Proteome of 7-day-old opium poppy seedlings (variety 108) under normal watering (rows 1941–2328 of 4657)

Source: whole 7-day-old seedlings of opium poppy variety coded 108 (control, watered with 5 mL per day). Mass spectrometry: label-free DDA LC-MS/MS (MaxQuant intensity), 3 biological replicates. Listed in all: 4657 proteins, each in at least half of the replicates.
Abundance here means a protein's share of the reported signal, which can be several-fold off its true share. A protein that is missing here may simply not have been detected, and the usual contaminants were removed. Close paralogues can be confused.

Uncharacterized protein (C5167_047747) | 30 ppm
Fn3_like domain-containing protein (C5167_008436) | 30 ppm
DNA helicase (C5167_047397) | 30 ppm
Small nuclear ribonucleoprotein E (C5167_012940) | 30 ppm
PMEI domain-containing protein (C5167_012833) | 30 ppm
AAA domain-containing protein (C5167_041169) | 30 ppm
NTF2 domain-containing protein (C5167_007187) | 30 ppm
Glycosyltransferase 2-like domain-containing protein (C5167_011380) | 30 ppm
5-deoxynucleotidase (C5167_033446) | 30 ppm
Methyltransferase type 11 domain-containing protein (C5167_037402) | 30 ppm
40S ribosomal protein S26 (C5167_036784) | 30 ppm
ATP synthase subunit epsilon, mitochondrial (C5167_045743) | 30 ppm
Bet_v_1 domain-containing protein (C5167_012041) | 30 ppm
Oxidored_q6 domain-containing protein (C5167_025372) | 30 ppm
Procollagen-proline 4-dioxygenase (C5167_043876) | 30 ppm
ATP-dependent 6-phosphofructokinase (PFK) | 30 ppm
DUF4057 domain-containing protein (C5167_017739) | 30 ppm
Cupin type-1 domain-containing protein (C5167_001017) | 30 ppm
Uncharacterized protein (C5167_042727) | 30 ppm
Uncharacterized protein (C5167_015741) | 29 ppm
NEDD8-activating enzyme E1 catalytic subunit (C5167_014249) | 29 ppm
SEC7 domain-containing protein (C5167_005030) | 29 ppm
EF1_GNE domain-containing protein (C5167_022418) | 29 ppm
1,2-dihydroxy-3-keto-5-methylthiopentene dioxygenase (C5167_051177) | 29 ppm
Selenoprotein H (C5167_034282) | 29 ppm
Mitochondrial ATP synthase g subunit family protein (C5167_020039) | 29 ppm
Xyloglucan endotransglucosylase/hydrolase (C5167_009922) | 29 ppm
Ferredoxin-thioredoxin reductase, catalytic chain (C5167_042373) | 29 ppm
AIR carboxylase (C5167_038635) | 29 ppm
Defective in cullin neddylation protein (C5167_045881) | 29 ppm
Granulins domain-containing protein (C5167_037633) | 29 ppm
Snakin-1 (C5167_010685) | 29 ppm
Lysine--tRNA ligase (C5167_011215) | 29 ppm
10 kDa chaperonin (C5167_003249) | 29 ppm
Arf-GAP domain-containing protein (C5167_032439) | 29 ppm
PKS_ER domain-containing protein (C5167_039378) | 29 ppm
Uncharacterized protein (C5167_010200) | 29 ppm
ABC transporter domain-containing protein (C5167_050789) | 29 ppm
Uncharacterized protein (C5167_020289) | 29 ppm
N-acyl-L-amino-acid amidohydrolase (C5167_011131) | 29 ppm
Glutathione transferase (C5167_037120) | 29 ppm
Secoisolariciresinol dehydrogenase (C5167_040265) | 29 ppm
Peroxidase (C5167_014093) | 29 ppm
Small nuclear ribonucleoprotein Sm D1 (C5167_038924) | 29 ppm
Methyltransf_11 domain-containing protein (C5167_018362) | 29 ppm
Uncharacterized protein (C5167_020976) | 29 ppm
ENTH domain-containing protein (C5167_012685) | 29 ppm
Histidinol dehydrogenase (C5167_040026) | 29 ppm
PCI domain-containing protein (C5167_012407) | 29 ppm
PLAT domain-containing protein (C5167_008261) | 29 ppm
Lipase_GDSL domain-containing protein (C5167_046387) | 29 ppm
Costars domain-containing protein (C5167_010893) | 29 ppm
Eukaryotic translation initiation factor 3 subunit E (C5167_040071) | 29 ppm
Pantoate--beta-alanine ligase (C5167_022645) | 29 ppm
Cystathionine beta-lyase, chloroplastic (C5167_024431) | 29 ppm
Ribos_L4_asso_C domain-containing protein (C5167_049114) | 29 ppm
UDP-N-acetylglucosamine pyrophosphorylase (C5167_008749) | 29 ppm
J domain-containing protein (C5167_015118) | 29 ppm
Ferredoxin (C5167_017313) | 29 ppm
Uncharacterized protein (C5167_001224) | 29 ppm
RRM domain-containing protein (C5167_035114) | 28 ppm
Cytochrome P450 (C5167_032081) | 28 ppm
WD_REPEATS_REGION domain-containing protein (C5167_039642) | 28 ppm
Cupin type-1 domain-containing protein (C5167_011661) | 28 ppm
RF_PROK_I domain-containing protein (C5167_014389) | 28 ppm
Uncharacterized protein (C5167_019214) | 28 ppm
Nudix hydrolase domain-containing protein (C5167_002821) | 28 ppm
Era-type G domain-containing protein (C5167_014619) | 28 ppm
Protein RER1 (C5167_037550) | 28 ppm
Ribosomal protein L35Ae (C5167_047062) | 28 ppm
Hydroxymethylbilane synthase (C5167_011445) | 28 ppm
Splicing factor 3B subunit 4 (C5167_038205) | 28 ppm
Phosphoribulokinase/uridine kinase domain-containing protein (C5167_019582) | 28 ppm
Fe-S cluster assembly protein SufD (C5167_022637) | 28 ppm
Cupin type-1 domain-containing protein (C5167_031669) | 28 ppm
Peptidylprolyl isomerase (C5167_017679) | 28 ppm
Tho1_MOS11_C domain-containing protein (C5167_046315) | 28 ppm
GOLD domain-containing protein (C5167_017368) | 28 ppm
Clp R domain-containing protein (C5167_025015) | 28 ppm
Cytochrome b5 heme-binding domain-containing protein (C5167_022768) | 28 ppm
Red chlorophyll catabolite reductase (C5167_013790) | 28 ppm
NADH dehydrogenase [ubiquinone] iron-sulfur protein 4, mitochondrial (C5167_024539) | 28 ppm
Arf-GAP domain-containing protein (C5167_038313) | 28 ppm
GrpE protein homolog (C5167_024295) | 28 ppm
Protein CDI-like (C5167_047823) | 28 ppm
Insulin-degrading enzyme-like 1, peroxisomal (C5167_001669) | 28 ppm
AIG1-type G domain-containing protein (C5167_037824) | 28 ppm
Acylaminoacyl-peptidase (C5167_020170) | 28 ppm
Lipase_GDSL domain-containing protein (C5167_015042) | 28 ppm
N-acetyltransferase domain-containing protein (C5167_025807) | 28 ppm
TOG domain-containing protein (C5167_023352) | 28 ppm
Uncharacterized protein (C5167_042932) | 28 ppm
Uncharacterized protein (C5167_048429) | 28 ppm
Formyl_trans_N domain-containing protein (C5167_045318) | 28 ppm
Pyridoxal phosphate homeostasis protein (C5167_039124) | 28 ppm
CSC1/OSCA1-like 7TM region domain-containing protein (C5167_038813) | 28 ppm
Prefoldin subunit 6 (C5167_003881) | 28 ppm
Uncharacterized protein (C5167_035092) | 27 ppm
Transcription factor Pur-alpha 1 (C5167_008677) | 27 ppm
Non-specific serine/threonine protein kinase (C5167_022666) | 27 ppm
Smr domain-containing protein (C5167_018996) | 27 ppm
PKS_ER domain-containing protein (C5167_040726) | 27 ppm
Aminopeptidase (C5167_021164) | 27 ppm
Aminotran_1_2 domain-containing protein (C5167_032062) | 27 ppm
Single-stranded DNA-binding protein (C5167_018837) | 27 ppm
Acetyl-CoA C-acetyltransferase (C5167_032835) | 27 ppm
Uncharacterized protein (C5167_012260) | 27 ppm
Lactoylglutathione lyase (C5167_001531) | 27 ppm
Thioredoxin domain-containing protein (C5167_032209) | 27 ppm
Aldehyde dehydrogenase (C5167_013274) | 27 ppm
U2 snRNP auxiliary factor large subunit (C5167_013931) | 27 ppm
NADH dehydrogenase [ubiquinone] iron-sulfur protein 1, mitochondrial (C5167_023499) | 27 ppm
DLH domain-containing protein (C5167_024418) | 27 ppm
CS domain-containing protein (C5167_049404) | 27 ppm
Light-regulated protein (C5167_006974) | 27 ppm
Cysteine desulfurase (C5167_002134) | 27 ppm
Glutathione transferase (C5167_037963) | 27 ppm
C2H2-type domain-containing protein (C5167_033892) | 27 ppm
Uncharacterized protein (C5167_012401) | 27 ppm
Longin domain-containing protein (C5167_040546) | 27 ppm
Remorin C-terminal domain-containing protein (C5167_048486) | 27 ppm
Nsp1_C domain-containing protein (C5167_011632) | 27 ppm
Pectin acetylesterase (C5167_017267) | 27 ppm
Calcium-transporting ATPase (C5167_020027) | 27 ppm
Uncharacterized protein (C5167_001193) | 27 ppm
Methyltransferase (C5167_020596) | 27 ppm
AP complex subunit sigma (C5167_013630) | 27 ppm
Potassium transporter (C5167_022161) | 27 ppm
C2 domain-containing protein (C5167_048505) | 27 ppm
RRM domain-containing protein (C5167_017530) | 27 ppm
Phosphatidylinositol-specific phospholipase C X domain-containing protein (C5167_038621) | 27 ppm
Uncharacterized protein (C5167_044593) | 27 ppm
RNA helicase (C5167_006487) | 27 ppm
Fatty acid desaturase domain-containing protein (C5167_003636) | 26 ppm
Ribos_L4_asso_C domain-containing protein (C5167_032943) | 26 ppm
5'-nucleotidase (C5167_017221) | 26 ppm
Vacuolar protein sorting-associated protein 62 (C5167_014165) | 26 ppm
Nudix hydrolase domain-containing protein (C5167_012814) | 26 ppm
LigB domain-containing protein (C5167_048889) | 26 ppm
RRM domain-containing protein (C5167_002967) | 26 ppm
Lysosomal Pro-X carboxypeptidase (C5167_002548) | 26 ppm
Single-stranded DNA binding protein Ssb-like OB fold domain-containing protein (C5167_006453) | 26 ppm
ABC1 domain-containing protein (C5167_008408) | 26 ppm
M20_dimer domain-containing protein (C5167_037008) | 26 ppm
PFK domain-containing protein (C5167_022598) | 26 ppm
Endo-1,3(4)-beta-glucanase (C5167_004723) | 26 ppm
Uncharacterized protein (C5167_033392) | 26 ppm
Expansin (C5167_045345) | 26 ppm
Photosynthetic NDH subunit of subcomplex B 5, chloroplastic (C5167_043960) | 26 ppm
Delta-1-pyrroline-5-carboxylate synthase (C5167_000704) | 26 ppm
Endoglucanase (C5167_010331) | 26 ppm
MORF/ORRM1/DAG-like MORF domain-containing protein (C5167_033387) | 26 ppm
C2H2-type domain-containing protein (C5167_045742) | 26 ppm
MIF4G domain-containing protein (C5167_020910) | 26 ppm
t-SNARE coiled-coil homology domain-containing protein (C5167_050017) | 26 ppm
Uncharacterized protein (C5167_039126) | 25 ppm
Uncharacterized protein (C5167_037825) | 25 ppm
DEK_C domain-containing protein (C5167_036384) | 25 ppm
Phosphoenolpyruvate carboxylase (C5167_021127) | 25 ppm
Electron transfer flavoprotein subunit alpha (C5167_020929) | 25 ppm
Pyruvate kinase (C5167_009893) | 25 ppm
Geranylgeranyl pyrophosphate synthase (C5167_016968) | 25 ppm
PKS_ER domain-containing protein (C5167_038089) | 25 ppm
SGL domain-containing protein (C5167_017105) | 25 ppm
Ribonucloprotein (C5167_002649) | 25 ppm
Carotenoid cleavage dioxygenase 4 (C5167_005551) | 25 ppm
Puromycin-sensitive aminopeptidase (C5167_018040) | 25 ppm
Bet_v_1 domain-containing protein (C5167_005494) | 25 ppm
Mannan endo-1,4-beta-mannosidase (C5167_009063) | 25 ppm
Ubiquitin carboxyl-terminal hydrolase (C5167_043108) | 25 ppm
RRM domain-containing protein (C5167_038627) | 25 ppm
FAD-binding PCMH-type domain-containing protein (C5167_011990) | 25 ppm
Tryptophanyl-tRNA synthetase (C5167_031799) | 25 ppm
NAP1-related protein 2 (C5167_022555) | 25 ppm
Smr domain-containing protein (C5167_039011) | 25 ppm
SET domain-containing protein (C5167_034978) | 25 ppm
Ketoreductase domain-containing protein (C5167_044106) | 25 ppm
RRM domain-containing protein (C5167_009514) | 25 ppm
J domain-containing protein (C5167_002248) | 25 ppm
Tocopherol cyclase (C5167_018720) | 25 ppm
Phospho-2-dehydro-3-deoxyheptonate aldolase (C5167_041046) | 25 ppm
O-fucosyltransferase family protein (C5167_045751) | 25 ppm
Acetyl-CoA carboxylase (C5167_017697) | 25 ppm
MalT-like TPR region domain-containing protein (C5167_015424) | 25 ppm
Peptidase A1 domain-containing protein (C5167_022933) | 25 ppm
BRO1 domain-containing protein (C5167_033401) | 25 ppm
Serine/threonine-protein phosphatase (C5167_002678) | 25 ppm
X8 domain-containing protein (C5167_021817) | 25 ppm
FHA domain-containing protein (C5167_046124) | 25 ppm
Uncharacterized protein (C5167_010626) | 25 ppm
Uncharacterized protein (C5167_037557) | 25 ppm
Enhancer of mRNA-decapping protein 4 WD40 repeat region domain-containing protein (C5167_038938) | 25 ppm
Tubulin-specific chaperone A (C5167_032301) | 25 ppm
H15 domain-containing protein (C5167_009898) | 25 ppm
Formyltetrahydrofolate synthetase (C5167_046054) | 25 ppm
Ribonuclease P (C5167_013309) | 25 ppm
SSD domain-containing protein (C5167_011071) | 25 ppm
Superoxide dismutase (C5167_005244) | 25 ppm
Glycosyltransferase (C5167_000264) | 25 ppm
Tryptophanyl-tRNA synthetase (C5167_015489) | 25 ppm
ArsA/GET3 Anion-transporting ATPase-like domain-containing protein (C5167_048237) | 25 ppm
glutathione transferase (C5167_042532) | 25 ppm
MHD domain-containing protein (C5167_038576) | 25 ppm
Coatomer subunit beta (C5167_034422) | 25 ppm
AAI domain-containing protein (C5167_003440) | 25 ppm
ATP-synt_DE_N domain-containing protein (C5167_049654) | 25 ppm
Protein SPA, chloroplastic (C5167_014045) | 25 ppm
Methyltransferase type 11 domain-containing protein (C5167_046230) | 24 ppm
S-(hydroxymethyl)glutathione dehydrogenase (C5167_020555) | 24 ppm
DUF953 domain-containing protein (C5167_003811) | 24 ppm
RNA helicase (C5167_014992) | 24 ppm
Seryl-tRNA synthetase (C5167_049419) | 24 ppm
Glucan endo-1,3-beta-D-glucosidase (C5167_023188) | 24 ppm
GOLD domain-containing protein (C5167_013078) | 24 ppm
VHS domain-containing protein (C5167_013325) | 24 ppm
MO25-like protein At5g47540 (C5167_019001) | 24 ppm
Splicing factor 3A subunit 1 (C5167_050487) | 24 ppm
UBX domain-containing protein (C5167_048379) | 24 ppm
AAI domain-containing protein (C5167_044289) | 24 ppm
Uncharacterized protein (C5167_010001) | 24 ppm
Uncharacterized protein (C5167_037893) | 24 ppm
Expp1 protein (C5167_045471) | 24 ppm
Oxysterol-binding protein (C5167_000091) | 24 ppm
Actin (C5167_008820) | 24 ppm
Peptidylprolyl isomerase (C5167_005145) | 24 ppm
Methyltransferase type 11 domain-containing protein (C5167_037740) | 24 ppm
Chalcone-flavonone isomerase family protein (C5167_044917) | 24 ppm
Lon protease homolog, mitochondrial (C5167_049173) | 24 ppm
Amylomaltase (C5167_045991) | 24 ppm
NAC-A/B domain-containing protein (C5167_003443) | 24 ppm
6-phosphogluconate dehydrogenase, decarboxylating (C5167_005715) | 24 ppm
Glycinamide ribonucleotide synthetase (C5167_049675) | 24 ppm
Cytochrome P450 (C5167_036417) | 24 ppm
K Homology domain-containing protein (C5167_033699) | 24 ppm
4Fe-4S ferredoxin-type domain-containing protein (C5167_038426) | 24 ppm
Glyco_transf_20 domain-containing protein (C5167_023498) | 24 ppm
Clathrin light chain (C5167_009117) | 24 ppm
Phytocyanin domain-containing protein (C5167_023787) | 24 ppm
Urea amidohydrolase (C5167_050131) | 24 ppm
Peptide deformylase (C5167_023412) | 24 ppm
SAM domain-containing protein (C5167_015195) | 24 ppm
ABC transporter C family member 2 (C5167_009850) | 24 ppm
RGS domain-containing protein (C5167_008096) | 24 ppm
Isovaleryl-CoA dehydrogenase, mitochondrial (C5167_046487) | 24 ppm
CCT-alpha (C5167_014048) | 24 ppm
PKS_ER domain-containing protein (C5167_038593) | 24 ppm
alpha-1,2-Mannosidase (C5167_015566) | 24 ppm
CbiA domain-containing protein (C5167_047985) | 24 ppm
RNA_pol_L_2 domain-containing protein (C5167_049695) | 24 ppm
Nfu_N domain-containing protein (C5167_000529) | 24 ppm
DNA replication licensing factor MCM2 (C5167_006849) | 24 ppm
Aldehyde oxidase GLOX (C5167_037722) | 24 ppm
Uncharacterized protein (C5167_014637) | 24 ppm
Uncharacterized protein (C5167_033383) | 23 ppm
Bet_v_1 domain-containing protein (C5167_040980) | 23 ppm
AB hydrolase-1 domain-containing protein (C5167_047896) | 23 ppm
CAF17 C-terminal domain-containing protein (C5167_005134) | 23 ppm
Uncharacterized protein (C5167_013340) | 23 ppm
ADP-ribosylation factor-like protein 5 (C5167_017394) | 23 ppm
EF-hand domain-containing protein (C5167_042803) | 23 ppm
RRM domain-containing protein (C5167_020991) | 23 ppm
Sucrose synthase (C5167_011998) | 23 ppm
AAA domain-containing protein (C5167_001996) | 23 ppm
Auxin transport protein BIG (C5167_050201) | 23 ppm
J domain-containing protein (C5167_001027) | 23 ppm
ATP-dependent Clp protease proteolytic subunit (C5167_033436) | 23 ppm
Acyl-[acyl-carrier-protein] hydrolase (C5167_031898) | 23 ppm
PRA1 family protein (C5167_023936) | 23 ppm
Uncharacterized protein (C5167_044144) | 23 ppm
Bet_v_1 domain-containing protein (C5167_047067) | 23 ppm
Peptidylprolyl isomerase (C5167_024657) | 23 ppm
Salutaridine reductase (C5167_036420) | 23 ppm
DUF3598 domain-containing protein (C5167_035416) | 23 ppm
TPT domain-containing protein (C5167_023391) | 23 ppm
Phosphomevalonate kinase (C5167_013156) | 23 ppm
Fe-S cluster assembly protein SufB (C5167_009326) | 23 ppm
PG_binding_1 domain-containing protein (C5167_032814) | 23 ppm
Solanesyl diphosphate synthase (C5167_008854) | 23 ppm
Myosin motor domain-containing protein (C5167_017963) | 23 ppm
Hepatocellular carcinoma-associated antigen 59 domain-containing protein (C5167_017288) | 23 ppm
Phospholipase D (C5167_037958) | 23 ppm
Mitochondrial carrier protein (C5167_047694) | 23 ppm
Rhodanese domain-containing protein (C5167_015372) | 23 ppm
L-ascorbate oxidase (C5167_010539) | 23 ppm
Uncharacterized protein (C5167_014097) | 23 ppm
DUF2012 domain-containing protein (C5167_023713) | 23 ppm
Prefoldin subunit 4 (C5167_043927) | 23 ppm
Uncharacterized protein (C5167_004551) | 23 ppm
Alpha-galactosidase (C5167_024820) | 23 ppm
Exocyst complex component Sec8 (C5167_034134) | 23 ppm
Protein CutA, chloroplastic (C5167_020397) | 23 ppm
NADH-plastoquinone oxidoreductase subunit 1 (C5167_040308) | 23 ppm
AAI domain-containing protein (C5167_023729) | 23 ppm
Uncharacterized protein (C5167_039445) | 22 ppm
B12D protein (C5167_042707) | 22 ppm
Sulfate adenylyltransferase (C5167_017372) | 22 ppm
Uncharacterized protein (C5167_050463) | 22 ppm
Protein TIC 100 (C5167_033788) | 22 ppm
PsbP domain-containing protein (C5167_012176) | 22 ppm
WD_REPEATS_REGION domain-containing protein (C5167_011607) | 22 ppm
Pectinesterase (C5167_034981) | 22 ppm
Thioredoxin domain-containing protein (C5167_039654) | 22 ppm
Dynamin GTPase (C5167_017516) | 22 ppm
cobW domain-containing protein (C5167_005901) | 22 ppm
Protein RALF-like 34 (C5167_016875) | 22 ppm
Vacuolar protein sorting-associated protein 29 (C5167_022526) | 22 ppm
4-hydroxy-tetrahydrodipicolinate synthase (C5167_048666) | 22 ppm
Quinolinate synthase (C5167_034513) | 22 ppm
Caleosin (C5167_001969) | 22 ppm
Maintenance of Photosystem II under High light 2 C-terminal domain-containing protein (C5167_018858) | 22 ppm
FAD_binding_3 domain-containing protein (C5167_032342) | 22 ppm
FAS1 domain-containing protein (C5167_002685) | 22 ppm
Prohibitin (C5167_008979) | 22 ppm
Phosphoglycerate mutase (2,3-diphosphoglycerate-independent) (C5167_045436) | 22 ppm
Transcription elongation factor SPT5 (C5167_034721) | 22 ppm
ABC transporter domain-containing protein (C5167_013218) | 22 ppm
PH domain-containing protein (C5167_049319) | 22 ppm
Cupin type-1 domain-containing protein (C5167_017342) | 22 ppm
Tryptophan synthase (C5167_020706) | 22 ppm
3-deoxy-manno-octulosonate cytidylyltransferase (C5167_009072) | 22 ppm
Uncharacterized protein (C5167_011251) | 22 ppm
Rubisco accumulation factor 1 C-terminal domain-containing protein (C5167_042844) | 22 ppm
RNA helicase (C5167_016851) | 22 ppm
Periaxin-like (C5167_007050) | 22 ppm
Endoglucanase (C5167_012363) | 22 ppm
Plant intracellular Ras-group-related LRR protein 4 (C5167_038724) | 22 ppm
PUA domain-containing protein (C5167_011952) | 22 ppm
S1 motif domain-containing protein (C5167_033429) | 22 ppm
ZnF_CDGSH domain-containing protein (C5167_048619) | 22 ppm
GTP-binding protein SAR1A (C5167_015100) | 22 ppm
AP-4 complex subunit epsilon (C5167_023848) | 22 ppm
Cysteinyl-tRNA synthetase (C5167_031885) | 22 ppm
ABC transporter domain-containing protein (C5167_001164) | 22 ppm
heme oxygenase (biliverdin-producing) (C5167_012645) | 22 ppm
Thioredoxin domain-containing protein (C5167_024238) | 22 ppm
Catalase (C5167_017008) | 22 ppm
ADP-ribosylation factor 1 (C5167_049189) | 22 ppm
Bet_v_1 domain-containing protein (C5167_006280) | 22 ppm
BAG domain-containing protein (C5167_025568) | 22 ppm
CTP_transf_like domain-containing protein (C5167_041204) | 22 ppm
Eukaryotic translation initiation factor 3 subunit C (C5167_046775) | 22 ppm
HECT domain-containing protein (C5167_037877) | 21 ppm
Arogenate dehydratase (C5167_000747) | 21 ppm
Delta-1-pyrroline-5-carboxylate synthase (C5167_002658) | 21 ppm
NAD(P)-bd_dom domain-containing protein (C5167_032485) | 21 ppm
UDP-glucose 4-epimerase (C5167_015406) | 21 ppm
Chitin-binding type-1 domain-containing protein (C5167_017445) | 21 ppm
DNA topoisomerase I (C5167_019016) | 21 ppm
Ubiquitin-like domain-containing protein (C5167_010541) | 21 ppm
Uncharacterized protein (C5167_032496) | 21 ppm
NADH dehydrogenase [ubiquinone] 1 alpha subcomplex subunit 12 (C5167_032669) | 21 ppm
Bulb-type lectin domain-containing protein (C5167_046629) | 21 ppm
Assimilatory sulfite reductase (ferredoxin) (C5167_001733) | 21 ppm
Mitochondrial uncoupling protein 5-like (C5167_024660) | 21 ppm
non-specific serine/threonine protein kinase (C5167_013021) | 21 ppm
Phosphate transporter (C5167_023129) | 21 ppm
ADP,ATP carrier protein (C5167_012484) | 21 ppm
FYVE-type domain-containing protein (C5167_024143) | 21 ppm
Signal peptidase I (C5167_008724) | 21 ppm
NEDD8-activating enzyme E1 regulatory subunit (C5167_039287) | 21 ppm
GST C-terminal domain-containing protein (C5167_036679) | 21 ppm
S5A_REDUCTASE domain-containing protein (C5167_002944) | 21 ppm
Eukaryotic translation initiation factor 3 subunit I (C5167_014928) | 21 ppm
Ribosomal_L18_c domain-containing protein (C5167_040674) | 21 ppm
Peptidase S59 domain-containing protein (C5167_017279) | 21 ppm
UBX domain-containing protein (C5167_049297) | 21 ppm
Desiccation-related protein PCC13-62 (C5167_020941) | 21 ppm
DUF4005 domain-containing protein (C5167_003193) | 21 ppm
SOUL heme-binding protein (C5167_035226) | 21 ppm
ENTH domain-containing protein (C5167_025275) | 21 ppm
Pre-mRNA cleavage factor Im 25 kDa subunit (C5167_004809) | 21 ppm
2Fe-2S ferredoxin-type domain-containing protein (C5167_015029) | 21 ppm
LIMR family protein (C5167_002487) | 21 ppm
Cytokinin riboside 5-monophosphate phosphoribohydrolase (C5167_018109) | 21 ppm
Germin-like protein (C5167_031658) | 21 ppm
Tetratricopeptide SHNi-TPR domain-containing protein (C5167_014018) | 21 ppm
UDP-arabinopyranose mutase (C5167_007039) | 21 ppm
Eukaryotic translation initiation factor 3 subunit I (C5167_045767) | 21 ppm
J domain-containing protein (C5167_036864) | 21 ppm
2-hydroxyacyl-CoA lyase (C5167_012523) | 21 ppm
Proteasome assembly chaperone 3 (C5167_019844) | 21 ppm
Uricase (C5167_046932) | 21 ppm
PPM-type phosphatase domain-containing protein (C5167_019322) | 21 ppm
WD_REPEATS_REGION domain-containing protein (C5167_038511) | 21 ppm
Pectinesterase (C5167_047564) | 21 ppm
AAI domain-containing protein (C5167_017662) | 21 ppm
Alkaline/neutral invertase (C5167_024217) | 21 ppm
Uncharacterized protein (C5167_018846) | 21 ppm